Fzr1 Fizzy-related protein homolog, Mus musculus

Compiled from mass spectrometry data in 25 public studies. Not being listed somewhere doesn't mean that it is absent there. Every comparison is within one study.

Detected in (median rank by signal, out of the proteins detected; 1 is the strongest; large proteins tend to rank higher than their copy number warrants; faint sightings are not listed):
- full-grown oocytes  no. 2500 of 4200 (1 study)
- B cells  no. 3600 of 7500 (1 study)
- IMG microglial cells  no. 4200 of 8100 (1 study)
- kidney  no. 4400 of 6800 (1 study)
- ML-1 cells  no. 4500 of 7000 (1 study)
- embryonic stem cells  no. 4400 of 6400 (3 studies, 3000 to 5600)
- Hepa 1-6 cells  no. 5400 of 7800 (1 study)

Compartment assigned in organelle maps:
- nucleus  liver

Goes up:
- anti-IgM (40 h) vs naive — B cells purified from lymph nodes of adult C57BL/6 mice — quantified only in IgM (n=3)
- anti-IgM + anti-CD40 (40 h) vs naive — B cells purified from lymph nodes of adult C57BL/6 mice — quantified only in IgM + CD40 (n=3)
- anti-IgM + anti-CD40 + IL-4 (40 h) vs naive — B cells purified from lymph nodes of adult C57BL/6 mice — quantified only in IgM + CD40 + IL-4 (n=3)
- FOXK1 overexpression vs empty vector, both activated with CD3/CD28 for 48 h — primary CD4+ T cells from mice transduced with a Foxk1 vector vs primary CD4+ T cells from mice transduced with an empty vector — 1.5× (n=4)
- G2 and M phase vs late G1 phase — activated OT-1 CD8 T cells expanded in culture from mouse lymph nodes, fixed and sorted by cell cycle phase — 3.5× (n=3)
- CD3/CD28 stimulation for 48 h vs not stimulated, Foxk1 knockout — CD8+ T cells from wild-type mice — 2.5× (n=4)
- wild-type C. rodentium-attached cells (6 dpi) vs uninfected — EpCAM+ colonic epithelial cells sorted from distal colon of C57BL/6 mice — 1.3× (n=3)
- CRM12 C. rodentium-attached cells (6 dpi) vs uninfected — EpCAM+ colonic epithelial cells sorted from distal colon of C57BL/6 mice — 1.3× (n=3)
- CYLD-deficient vs wild-type, day 3 of reprogramming — mouse embryonic fibroblasts and early iPSC colonies during reprogramming with Yamanaka factors — 1.5× (n=3)
- 24 h of epiblast-like cell induction vs untreated — mouse embryonic stem cells (E14TG2a) differentiated towards epiblast-like cells — 3.4× (n=4)

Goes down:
- late G1 (high phospho-Rb) vs G0/early G1 (low phospho-Rb) — activated OT-1 CD8 T cells expanded in culture from mouse lymph nodes, fixed and sorted by cell cycle phase — 2.3× (n=3)
- 200 nM halofuginone (5 h) vs untreated, in eIF2α S/S cells — mouse embryonic fibroblasts with wild-type eIF2α (S/S) — 1.7× (n=2)
- 200 nM halofuginone (5 h) vs untreated, in eIF2α A/A cells — mouse embryonic fibroblasts with non-phosphorylatable eIF2α (S51A, A/A) — 1.7× (n=2)
- 50 nM rapamycin (40 h) vs DMSO in Ctu1 knockout cells — mouse EPP2 pancreatic cancer cells with doxycycline-induced Cas9 — 1.8× (n=5)
- 4F mini-oocytes (day 21) vs in vivo fully grown oocytes — oocyte-like cells (mini-oocytes) induced in culture from mouse embryonic stem cells vs fully grown oocytes collected from ovaries of mice — quantified only in In vivo oocytes (n=3)
- 8F mini-oocytes (day 21) vs in vivo fully grown oocytes — oocyte-like cells (mini-oocytes) induced in culture from mouse embryonic stem cells vs fully grown oocytes collected from ovaries of mice — quantified only in In vivo oocytes (n=3)
- IFN-γ activation vs resting — phagosomes isolated from RAW264.7 mouse macrophages — quantified only in resting (n=3)

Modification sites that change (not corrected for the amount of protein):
- S138 phosphorylation (Q9R1K5): 24 h of epiblast-like cell induction vs untreated — mouse embryonic stem cells (E14TG2a) differentiated towards epiblast-like cells — 4.4× higher (n=4)
- S138 phosphorylation (Q9R1K5): day 3 vs day 1 after plating, wild-type Erk1 — mouse NIH3T3 cell clones stably expressing human Erk1 — 2.2× lower (n=3)
- S146 phosphorylation (Q9R1K5): 1-NM-PP1 vs DMSO pretreatment, both with 4OHT induction — Erk1-knockout, Erk2-null mouse embryonic stem cells expressing analogue-sensitive Erk2 Q103A and inducible cRAF-ErT2 — 1.5× higher (n=3)
- S151 phosphorylation (Q9R1K5): ruxolitinib and EPO vs EPO alone, wild-type JAK2 — mouse Ba/F3 pro-B cells expressing JAK2 — 2.4× higher (n=4)
- S151 phosphorylation (Q9R1K5): Ybx1 shRNA knockdown vs non-targeting shRNA — mouse Ba/F3 pro-B cells expressing JAK2 V617F — 2.6× higher (n=4)
- S36 phosphorylation (Q9R1K5): JAK2 V617F vs wild-type JAK2, both untreated — mouse Ba/F3 pro-B cells expressing JAK2 — quantified only in V617F untreated (n=4)
- S36 phosphorylation (Q9R1K5): 24 h of epiblast-like cell induction vs untreated — mouse embryonic stem cells (E14TG2a) differentiated towards epiblast-like cells — 3.3× higher (n=4)
- S36 phosphorylation (Q9R1K5): 72 h of epiblast-like cell induction vs untreated — mouse embryonic stem cells (E14TG2a) differentiated towards epiblast-like cells — 2.2× lower (n=4)
- S36 phosphorylation (Q9R1K5): etoposide (0.5 µM, 4 h) vs untreated — mouse embryonic stem cells grown in SILAC medium — 2.1× lower (n=2)
- S36 phosphorylation (UID101625): 1 Gy X-rays vs unirradiated, 5 min after irradiation — mouse IB10 embryonic stem cells — 1.5× lower (n=6)
- S36 phosphorylation (Q9R1K5): day 3 vs day 1 after plating, wild-type Erk1 — mouse NIH3T3 cell clones stably expressing human Erk1 — 6.7× lower (n=3)
- S39 phosphorylation (Q9R1K5): JAK2 V617F vs wild-type JAK2, both untreated — mouse Ba/F3 pro-B cells expressing JAK2 — quantified only in V617F untreated (n=4)
- S39 phosphorylation (Q9R1K5): Ybx1 shRNA knockdown vs non-targeting shRNA — mouse Ba/F3 pro-B cells expressing JAK2 V617F — 3.8× higher (n=4)
- S39 phosphorylation (UID172340): 1 Gy X-rays vs unirradiated, 5 min after irradiation — mouse IB10 embryonic stem cells — 1.6× lower (n=6)
- S40 phosphorylation (Q9R1K5): 24 h of epiblast-like cell induction vs untreated — mouse embryonic stem cells (E14TG2a) differentiated towards epiblast-like cells — 3.2× higher (n=4)
- S40 phosphorylation (Q9R1K5): 72 h of epiblast-like cell induction vs untreated — mouse embryonic stem cells (E14TG2a) differentiated towards epiblast-like cells — 2.2× lower (n=4)
- S40 phosphorylation (UID101627): 1 Gy X-rays vs unirradiated, 5 min after irradiation — mouse IB10 embryonic stem cells — 1.5× lower (n=6)
- S70 phosphorylation (Q9R1K5): day 3 vs day 1 after plating, Erk1 R84H — mouse NIH3T3 cell clones stably expressing human Erk1 — 4.8× lower (n=3)
- T121 phosphorylation (Q9R1K5): HBSS starvation (1 h) vs fed DMEM, in ULK1-re-expressing cells — ULK1/ULK2 double knockout mouse embryonic fibroblasts — 1.6× lower (n=5)
- T32 phosphorylation (Q9R1K5): Ybx1 shRNA knockdown vs non-targeting shRNA — mouse Ba/F3 pro-B cells expressing JAK2 V617F — 4× higher (n=4)
- T32 phosphorylation (Q9R1K5): 6 h of epiblast-like cell induction vs untreated — mouse embryonic stem cells (E14TG2a) differentiated towards epiblast-like cells — 8.1× higher (n=4)
- T32 phosphorylation (Q9R1K5): 24 h of epiblast-like cell induction vs untreated — mouse embryonic stem cells (E14TG2a) differentiated towards epiblast-like cells — 16× higher (n=4)
- T32 phosphorylation (UID205249): 1 Gy X-rays vs unirradiated, 5 min after irradiation — mouse IB10 embryonic stem cells — 1.6× lower (n=6)